## DnaJ protein, putative (PF3D7_0523400) in Plasmodium falciparum

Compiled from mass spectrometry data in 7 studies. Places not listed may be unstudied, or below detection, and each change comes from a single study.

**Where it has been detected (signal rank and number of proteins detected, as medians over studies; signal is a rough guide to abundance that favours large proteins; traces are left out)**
- cultured cells (Plasmodium falciparum with Homo sapiens) — rank 280 of 2500 (1 study)
- asexual blood stage (Plasmodium falciparum with Homo sapiens) — rank 960 of 5900 (1 study)
- gametocytes — rank 840 of 4300 (1 study)
- cultured cells — rank 870 of 3800 (2 studies, 820 to 930)
- stage V gametocytes — rank 1300 of 2300 (1 study)

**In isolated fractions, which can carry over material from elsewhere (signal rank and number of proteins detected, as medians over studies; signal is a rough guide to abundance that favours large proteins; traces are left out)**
- gametocytes, 25-35% sucrose fraction — rank 450 of 1600 (1 study)

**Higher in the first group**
- Plasmodium falciparum gametocytes in cultured human red blood cells; GD1 knockout vs wild type, day 3: 1.5× (n=5)
- Plasmodium falciparum gametocytes in cultured human red blood cells; GD1 knockout vs wild type, day 5: 1.7× (n=5)

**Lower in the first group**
- Plasmodium falciparum parasites in cultured human red blood cells, whole cell lysate; GID1 knockout vs wild type: 1.6× (n=5)
- Plasmodium falciparum parasites in cultured human red blood cells, whole cell lysate; GID2 knockout vs wild type: 1.6× (n=5)

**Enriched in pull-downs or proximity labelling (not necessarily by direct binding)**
- streptavidin pull-downs from asynchronous blood-stage Plasmodium falciparum parasites with endogenously tagged AP4 mu subunit and C-terminally fused miniTurbo; rapalog vs no rapalog (C-terminal miniTurbo): 2.4× (n=2)
- streptavidin pull-downs from asynchronous blood-stage Plasmodium falciparum parasites with endogenously tagged AP4 mu subunit and N-terminally fused miniTurbo; rapalog vs no rapalog (N-terminal miniTurbo): 2.1× (n=2)